Protein kinase domain-containing protein (C39H7.1) in Caenorhabditis elegans

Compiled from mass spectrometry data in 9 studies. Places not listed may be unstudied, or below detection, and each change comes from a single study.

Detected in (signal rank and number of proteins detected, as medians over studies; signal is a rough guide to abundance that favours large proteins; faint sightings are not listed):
• adult worm [#1200 of 1900 (1 study)]
• whole animal [#2400 of 6000 (1 study)]
• whole organism [#2000 of 3500 (2 studies, 1900 to 2200)]
• young adult [#2800 of 5200 (2 studies, 2400 to 3300)]
• whole body [#2900 of 5100 (2 studies, 2700 to 3000)]

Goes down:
• added Sip1 vs no added chaperone — insoluble fraction of lysate from non-synchronized hsp-17 deletion Caenorhabditis elegans heated at 37 °C — 2.7× (n=4)